Effect of the USP7 inhibitor FT671 on the proteome of undifferentiated human SH-SY5Y neuroblastoma cells [1-251 of 1507]

USP7 is a deubiquitinating enzyme whose substrates include MDM2, the ubiquitin ligase that targets p53 for degradation, as well as Polycomb ncPRC1.1 and ncPRC1.6 components; its variants cause the neurodevelopmental disorder Hao-Fountain syndrome. Undifferentiated SH-SY5Y neuroblastoma cells were treated with the selective USP7 inhibitor FT671 or DMSO vehicle, and whole-cell extracts were compared by label-free data-independent mass spectrometry.

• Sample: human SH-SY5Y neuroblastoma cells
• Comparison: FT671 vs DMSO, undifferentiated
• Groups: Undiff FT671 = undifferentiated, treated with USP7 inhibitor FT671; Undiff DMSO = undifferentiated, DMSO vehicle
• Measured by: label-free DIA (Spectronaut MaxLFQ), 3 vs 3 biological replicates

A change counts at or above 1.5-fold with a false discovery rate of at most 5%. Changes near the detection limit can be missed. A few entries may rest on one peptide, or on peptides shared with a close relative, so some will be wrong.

Of 6133 proteins compared, 872 were higher and 635 lower in “Undiff FT671” than in “Undiff DMSO”.

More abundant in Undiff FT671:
symbol	protein_name	factor	same_direction_in	q
THBS3	Thrombospondin-3	210-fold	3/3	0.003
NPY	Pro-neuropeptide Y	54-fold	3/3	8e-06
CDKN1A	Cyclin-dependent kinase inhibitor 1	44-fold	3/3	5e-05
FBLL1	RNA 2'-O-methyltransferase FBLL1	38-fold	3/3	0.004
MRPS36	Isoform of P82909, Alpha-ketoglutarate dehydrogenase component 4	26-fold	3/3	0.04
MVP	Major vault protein	20-fold	3/3	7e-06
BAALC	Brain and acute leukemia cytoplasmic protein	18-fold	3/3	0.0003
PYGL	Glycogen phosphorylase, liver form	16-fold	3/3	3e-05
FBXO2	F-box only protein 2	13-fold	3/3	0.0002
PCSK1N	ProSAAS	13-fold	3/3	2e-05
LGALS3	Galectin-3	12-fold	3/3	8e-07
L1CAM	Neural cell adhesion molecule L1	11-fold	3/3	2e-05
MGP	Matrix Gla protein	11-fold	2/2	0.0004
VGF	Neurosecretory protein VGF	10-fold	3/3	8e-08
NEFL	Neurofilament light polypeptide	9.7-fold	3/3	8e-08
OPTN	Optineurin	9.3-fold	3/3	7e-05
BASP1	Brain acid soluble protein 1	9.1-fold	3/3	2e-06
NAV1	Neuron navigator 1	9-fold	3/3	0.0006
GCSH	Glycine cleavage system H protein, mitochondrial	8.8-fold	3/3	0.01
HEBP2	Heme-binding protein 2	8.5-fold	3/3	6e-05
LONRF2	LON peptidase N-terminal domain and RING finger protein 2	8.3-fold	3/3	0.0007
SPRY1	Protein sprouty homolog 1	8.2-fold	3/3	0.003
DCLK1	Serine/threonine-protein kinase DCLK1	7.7-fold	3/3	6e-07
FDX2	Ferredoxin-2, mitochondrial	7.5-fold	3/3	0.03
TM7SF2	Delta(14)-sterol reductase TM7SF2	7.4-fold	3/3	0.001
PDE4DIP	Myomegalin	7.3-fold	2/2	0.02
IGSF1	Immunoglobulin superfamily member 1	6.9-fold	3/3	0.0004
HMOX1	Heme oxygenase 1	6.6-fold	3/3	0.0001
TNFRSF10B	Tumor necrosis factor receptor superfamily member 10B	6.6-fold	3/3	0.0003
ITGB3	Integrin beta-3	6.4-fold	3/3	0.002
MMP24OS	Protein MMP24OS	6.2-fold	3/3	0.002
ITGA3	Integrin alpha-3	6-fold	3/3	0.0003
GAL	Galanin peptides	5.9-fold	3/3	3e-05
NECAB2	N-terminal EF-hand calcium-binding protein 2	5.9-fold	3/3	0.0009
SIAE	Sialate O-acetylesterase	5.9-fold	3/3	0.0008
TRIM16	Tripartite motif-containing protein 16	5.8-fold	3/3	0.002
SLC27A3	Long-chain fatty acid transport protein 3	5.6-fold	3/3	0.0001
BCAR1	Breast cancer anti-estrogen resistance protein 1	5.4-fold	3/3	0.0003
FDXR	NADPH:adrenodoxin oxidoreductase, mitochondrial	5.4-fold	3/3	6e-07
COL6A2	Collagen alpha-2(VI) chain	5.4-fold	3/3	4e-05
IQGAP2	Ras GTPase-activating-like protein IQGAP2	5.3-fold	3/3	2e-05
SERPINF1	Pigment epithelium-derived factor	5.3-fold	2/2	0.005
BLVRB	Flavin reductase (NADPH)	5.3-fold	3/3	0.0003
VAT1L	Synaptic vesicle membrane protein VAT-1 homolog-like	5.2-fold	3/3	0.0001
TTC9	Tetratricopeptide repeat protein 9A	5-fold	3/3	0.009
CERS2	Ceramide synthase 2	5-fold	3/3	0.005
ACE	Angiotensin-converting enzyme	4.9-fold	3/3	4e-05
FLNC	Filamin-C	4.8-fold	3/3	3e-07
NEFH	Neurofilament heavy polypeptide	4.8-fold	3/3	7e-05
S100A10	Protein S100-A10	4.7-fold	3/3	1e-06
RASSF2	Ras association domain-containing protein 2	4.6-fold	3/3	0.0004
MAOB	Amine oxidase [flavin-containing] B	4.6-fold	3/3	0.002
MAPK12	Mitogen-activated protein kinase 12	4.5-fold	3/3	0.003
SYNGR3	Synaptogyrin-3	4.4-fold	3/3	0.0004
SLC27A6	Long-chain fatty acid transport protein 6	4.4-fold	3/3	0.0003
AK4	Adenylate kinase 4, mitochondrial	4.4-fold	3/3	0.0004
PHLDB2	Pleckstrin homology-like domain family B member 2	4.4-fold	3/3	0.009
RRAS	Ras-related protein R-Ras	4.4-fold	3/3	4e-05
STEAP3	Metalloreductase STEAP3	4.4-fold	3/3	9e-05
PDLIM3	PDZ and LIM domain protein 3	4.3-fold	3/3	0.0005
NDRG1	Protein NDRG1	4.2-fold	3/3	0.002
SIRT2	NAD-dependent protein deacetylase sirtuin-2	4.2-fold	2/2	0.03
MAPT	Microtubule-associated protein tau	4.2-fold	3/3	0.0005
ABAT	4-aminobutyrate aminotransferase, mitochondrial	4.1-fold	3/3	6e-06
EPHX1	Epoxide hydrolase 1	4.1-fold	3/3	3e-06
GALNS	N-acetylgalactosamine-6-sulfatase	4.1-fold	3/3	0.002
PDE5A	cGMP-specific 3',5'-cyclic phosphodiesterase	4.1-fold	3/3	3e-05
SLC35B1	Solute carrier family 35 member B1	4.1-fold	3/3	0.001
FHIP2A	FHF complex subunit HOOK interacting protein 2A	4.1-fold	3/3	0.0007
SHTN1	Shootin-1	4.1-fold	3/3	4e-05
ACHE	Acetylcholinesterase	4.1-fold	3/3	0.007
SVIL	Supervillin	4-fold	3/3	5e-05
SPATS2L	SPATS2-like protein	4-fold	3/3	4e-05
DNAJB4	DnaJ homolog subfamily B member 4	4-fold	3/3	2e-05
ASL	Argininosuccinate lyase	4-fold	3/3	3e-06
MAN2B1	Lysosomal alpha-mannosidase	4-fold	3/3	9e-05
PALM3	Paralemmin-3	4-fold	3/3	0.0002
NME3	Nucleoside diphosphate kinase 3	4-fold	3/3	0.0001
GAP43	Neuromodulin	3.9-fold	3/3	1e-06
DDB2	DNA damage-binding protein 2	3.9-fold	3/3	0.0001
NECTIN2	Nectin-2	3.9-fold	3/3	0.01
SLC67A1	Solute carrier family 67 member A1	3.9-fold	3/3	0.001
ANXA2	Annexin A2	3.9-fold	3/3	6e-06
CRYM	Ketimine reductase mu-crystallin	3.8-fold	3/3	9e-06

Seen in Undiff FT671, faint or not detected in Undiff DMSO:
gene_name	protein_name	replicates_detected
ICAM1	Intercellular adhesion molecule 1	3/3
MOCOS	Molybdenum cofactor sulfurase	3/3
ITGA6	Integrin alpha-6	3/3
ACAD11	Acyl-CoA dehydrogenase family member 11	3/3
HECTD4	Isoform of Q9Y4D8, Probable E3 ubiquitin-protein ligase HECTD4	3/3
GPC4	Glypican-4	3/3
PLIN2	Perilipin-2	3/3
CORO2A	Coronin-2A	3/3
ITGA7	Integrin alpha-7	3/3
SQOR	Sulfide:quinone oxidoreductase, mitochondrial	3/3
FAS	Tumor necrosis factor receptor superfamily member 6	3/3
ITM2A	Integral membrane protein 2A	3/3
TP53I11	Isoform of O14683, Tumor protein p53-inducible protein 11	3/3
RFT1	Man(5)GlcNAc(2)-PP-dolichol translocation protein RFT1	3/3
FAT1	Protocadherin Fat 1	3/3
DGKA	Diacylglycerol kinase alpha	3/3
LLGL2	LLGL scribble cell polarity complex component 2	3/3
ISLR2	Immunoglobulin superfamily containing leucine-rich repeat protein 2	3/3
ANXA3	Annexin A3	3/3
GLCE	D-glucuronyl C5-epimerase	3/3
PHLDA2	Pleckstrin homology-like domain family A member 2	3/3
GATM	Glycine amidinotransferase, mitochondrial	3/3
NAALAD2	N-acetylated-alpha-linked acidic dipeptidase 2	3/3
FAM76B	Protein FAM76B	3/3
B4GALNT1	Beta-1,4 N-acetylgalactosaminyltransferase 1	3/3
RDH10	Retinol dehydrogenase 10	3/3
BCAM	Basal cell adhesion molecule	3/3
CTHRC1	Collagen triple helix repeat-containing protein 1	3/3
CDC42EP1	Cdc42 effector protein 1	3/3
ERICH5	Glutamate-rich protein 5	3/3
SLC16A2	Monocarboxylate transporter 8	3/3
TAPT1	Transmembrane anterior posterior transformation protein 1 homolog	3/3
PARP4	Protein mono-ADP-ribosyltransferase PARP4	3/3
KDM5B	Lysine-specific demethylase 5B	3/3
COL18A1	Collagen alpha-1(XVIII) chain	3/3
HSPA12A	Heat shock 70 kDa protein 12A	3/3
DMAC2	Distal membrane-arm assembly complex protein 2	3/3
PAFAH2	Platelet-activating factor acetylhydrolase 2, cytoplasmic	3/3
ABCA3	Phospholipid-transporting ATPase ABCA3	3/3
SYK	Tyrosine-protein kinase SYK	3/3
BIN3	Bridging integrator 3	3/3
SEC62	Translocation protein SEC62	3/3
ITPR3	Inositol 1,4,5-trisphosphate-gated calcium channel ITPR3	3/3
ACADL	Long-chain specific acyl-CoA dehydrogenase, mitochondrial	3/3
CHRM3	Muscarinic acetylcholine receptor M3	3/3
GTF2H4	General transcription factor IIH subunit 4	3/3
TPRN	Taperin	3/3
DAAM1	Disheveled-associated activator of morphogenesis 1	3/3
DKK3	Dickkopf-related protein 3	3/3
SYNGR1	Synaptogyrin-1	3/3
FAR1	Fatty acyl-CoA reductase 1	3/3
RELB	Transcription factor RelB	3/3
GPRIN3	G protein-regulated inducer of neurite outgrowth 3	3/3
TIMP3	Metalloproteinase inhibitor 3	3/3
RUSC1	AP-4 complex accessory subunit RUSC1	3/3
GDPD1	Lysophospholipase D GDPD1	3/3
SHFL	Shiftless antiviral inhibitor of ribosomal frameshifting protein	3/3
MMAA	Methylmalonic aciduria type A protein, mitochondrial	3/3
PPP2R5B	Serine/threonine-protein phosphatase 2A 56 kDa regulatory subunit beta isoform	3/3
OSBPL6	Oxysterol-binding protein-related protein 6	3/3
TRIM21	E3 ubiquitin-protein ligase TRIM21	3/3
C2CD4C	C2 calcium-dependent domain-containing protein 4C	3/3
CPEB4	Cytoplasmic polyadenylation element-binding protein 4	3/3
RBP7	Retinoid-binding protein 7	3/3
HLA-C	HLA class I histocompatibility antigen, C alpha chain	3/3
JAKMIP1	Janus kinase and microtubule-interacting protein 1	3/3
MEST	Mesoderm-specific transcript homolog protein	3/3
GALK2	N-acetylgalactosamine kinase	3/3
FBXO45	F-box/SPRY domain-containing protein 1	3/3
CARS2	Probable cysteine--tRNA ligase, mitochondrial	3/3
NLRC3	NLR family CARD domain-containing protein 3	3/3
ZHX2	Zinc fingers and homeoboxes protein 2	3/3
ATP9A	Probable phospholipid-transporting ATPase IIA	3/3
CES2	Cocaine esterase	3/3
OSTF1	Osteoclast-stimulating factor 1	3/3
SULT1C4	Sulfotransferase 1C4	3/3
TMEM63B	Mechanosensitive cation channel TMEM63B	3/3
SPAG1	Sperm-associated antigen 1	3/3
RAB11FIP5	Isoform of Q9BXF6, Rab11 family-interacting protein 5	3/3
DNAJC30	DnaJ homolog subfamily C member 30, mitochondrial	3/3
C6orf47	Uncharacterized protein C6orf47	3/3
JOSD2	Josephin-2	3/3
IFI27L2	Interferon alpha-inducible protein 27-like protein 2	3/3
CRLF1	Cytokine receptor-like factor 1	3/3

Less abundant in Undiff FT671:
gene_name	protein_name	factor	same_direction_in	q
NEIL2	Endonuclease 8-like 2	960-fold	2/2	0.0008
NAT9	Alpha/beta-tubulin-N-acetyltransferase 9	36-fold	2/2	0.02
PPP3CC	Serine/threonine-protein phosphatase 2B catalytic subunit gamma isoform	23-fold	3/3	0.04
ZNF146	Zinc finger protein OZF	20-fold	2/2	0.04
PPP3R1	Calcineurin subunit B type 1	20-fold	3/3	8e-06
PTPRS	Receptor-type tyrosine-protein phosphatase S	16-fold	3/3	0.0005
UHRF2	E3 ubiquitin-protein ligase UHRF2	11-fold	2/2	0.001
THAP12	52 kDa repressor of the inhibitor of the protein kinase	9.1-fold	2/2	0.02
PHIP	PH-interacting protein	8.3-fold	3/3	1e-06
PCLAF	PCNA-associated factor	8-fold	2/2	0.0002
SQLE	Squalene monooxygenase	7.1-fold	3/3	0.04
ARRB2	Beta-arrestin-2	6.5-fold	3/3	0.004
NXT2	NTF2-related export protein 2	6.5-fold	3/3	0.0002
DCX	Neuronal migration protein doublecortin	6.5-fold	3/3	7e-05
CDCA7L	Cell division cycle-associated 7-like protein	6.2-fold	3/3	0.0007
SLBP	Histone RNA hairpin-binding protein	6-fold	3/3	0.02
PWWP2A	PWWP domain-containing protein 2A	5.9-fold	2/2	0.03
SP1	Transcription factor Sp1	5.9-fold	2/2	0.03
DHX40	Probable ATP-dependent RNA helicase DHX40	5.8-fold	2/2	0.002
HIRIP3	HIRA-interacting protein 3	5.8-fold	3/3	0.0001
SKA3	Spindle and kinetochore-associated protein 3	5.8-fold	3/3	0.006
TXNIP	Thioredoxin-interacting protein	5.5-fold	2/2	0.001
FAM111B	Serine protease FAM111B	5.5-fold	3/3	0.01
COQ8A	Atypical kinase COQ8A, mitochondrial	5.4-fold	2/2	0.02
MAX	Protein max	5.1-fold	3/3	0.001
CASP2	Caspase-2	5.1-fold	2/2	0.003
SCML2	Sex comb on midleg-like protein 2	4.7-fold	3/3	0.0002
TMA16	Translation machinery-associated protein 16	4.6-fold	3/3	0.004
HSPA2	Heat shock-related 70 kDa protein 2	4.5-fold	3/3	0.03
DDX55	ATP-dependent RNA helicase DDX55	4.5-fold	2/2	0.008
TIMELESS	Protein timeless homolog	4.4-fold	3/3	0.0002
TFAP2B	Transcription factor AP-2-beta	4.4-fold	3/3	3e-05
TFAP4	Transcription factor AP-4	4.4-fold	2/2	0.04
UNC13D	Protein unc-13 homolog D	4.2-fold	3/3	0.02
FIRRM	FIGNL1-interacting regulator of recombination and mitosis	4.1-fold	3/3	0.001
LRIF1	Ligand-dependent nuclear receptor-interacting factor 1	3.7-fold	3/3	0.007
CMSS1	Protein CMSS1	3.6-fold	3/3	0.0004
CDC7	Cell division cycle 7-related protein kinase	3.6-fold	2/2	0.02
CCNL1	Cyclin-L1	3.6-fold	2/2	0.04
CHD3	Isoform of Q12873, Chromodomain-helicase-DNA-binding protein 3	3.6-fold	3/3	0.001
USP1	Ubiquitin carboxyl-terminal hydrolase 1	3.6-fold	2/2	0.005
COP1	E3 ubiquitin-protein ligase COP1	3.6-fold	3/3	0.03
GRK3	G protein-coupled receptor kinase 3	3.5-fold	2/2	0.003
TOPBP1	DNA topoisomerase 2-binding protein 1	3.5-fold	3/3	0.003
PGLYRP2	N-acetylmuramoyl-L-alanine amidase	3.4-fold	3/3	0.01
USP6NL	USP6 N-terminal-like protein	3.4-fold	2/2	0.04
IRF6	Interferon regulatory factor 6	3.3-fold	3/3	0.003
ZNF696	Zinc finger protein 696	3.3-fold	2/2	0.04
DDX24	ATP-dependent RNA helicase DDX24	3.3-fold	3/3	0.0004
HMGCL	Hydroxymethylglutaryl-CoA lyase, mitochondrial	3.2-fold	3/3	0.009
MASTL	Serine/threonine-protein kinase greatwall	3.2-fold	3/3	0.001
RAI1	Retinoic acid-induced protein 1	3.2-fold	2/2	0.03
RFX1	MHC class II regulatory factor RFX1	3.2-fold	3/3	0.01
LIG1	DNA ligase 1	3.2-fold	3/3	2e-05
UBXN7	UBX domain-containing protein 7	3.1-fold	3/3	0.002
POLD3	DNA polymerase delta subunit 3	3.1-fold	3/3	0.01
IFT46	Isoform of Q9NQC8, Intraflagellar transport protein 46 homolog	3.1-fold	3/3	0.02
JADE1	Protein Jade-1	3-fold	3/3	0.01
TRIP12	Isoform of Q14669, E3 ubiquitin-protein ligase	3-fold	3/3	9e-05
XPO6	Exportin-6	3-fold	3/3	0.03
C1orf174	UPF0688 protein C1orf174	3-fold	2/2	0.03
NUP58	Nucleoporin p58/p45	3-fold	3/3	0.03
GATA2	Endothelial transcription factor GATA-2	2.9-fold	3/3	0.0003
REC8	Meiotic recombination protein REC8 homolog	2.9-fold	2/2	0.01
CDC45	Cell division control protein 45 homolog	2.9-fold	3/3	0.0003
IFRD2	Interferon-related developmental regulator 2	2.9-fold	2/2	0.02
ZNF609	Zinc finger protein 609	2.9-fold	3/3	0.003
CENPH	Centromere protein H	2.9-fold	3/3	0.001
HAUS2	HAUS augmin-like complex subunit 2	2.9-fold	3/3	0.008
KIF15	Kinesin-like protein KIF15	2.9-fold	3/3	0.0007
NCAPG	Condensin complex subunit 3	2.9-fold	3/3	0.001
CHD7	Chromodomain-helicase-DNA-binding protein 7	2.9-fold	3/3	0.004
CBFA2T2	Protein CBFA2T2	2.8-fold	3/3	0.002
RPEL1/RPE	Ribulose-phosphate 3-epimerase-like protein 1	2.8-fold	3/3	0.02
TCEAL4	Transcription elongation factor A protein-like 4	2.8-fold	3/3	0.0001
PALM	Paralemmin-1	2.8-fold	3/3	0.01
CHGB	Secretogranin-1	2.8-fold	3/3	0.005
PCIF1	mRNA (2'-O-methyladenosine-N(6)-)-methyltransferase	2.8-fold	3/3	0.005
ZSCAN21	Zinc finger and SCAN domain-containing protein 21	2.8-fold	3/3	0.03
SNAP25	Synaptosomal-associated protein 25	2.8-fold	3/3	0.002
MDC1	Mediator of DNA damage checkpoint protein 1	2.8-fold	3/3	2e-05
GNL3L	Guanine nucleotide-binding protein-like 3-like protein	2.8-fold	2/2	0.003
BRD9	Bromodomain-containing protein 9	2.8-fold	3/3	0.04

Classic p53 targets rise strongly with the inhibitor, including CDKN1A (p21), TNFRSF10B, FAS and TP53I11, consistent with the expected loss of MDM2 and stabilisation of p53. Proliferation-linked proteins such as PCLAF, SKA3, SLBP and CDCA7L fall, in line with cell-cycle arrest. Neuronal and neurosecretory proteins such as NPY, VGF, PCSK1N, NEFL and L1CAM also increase.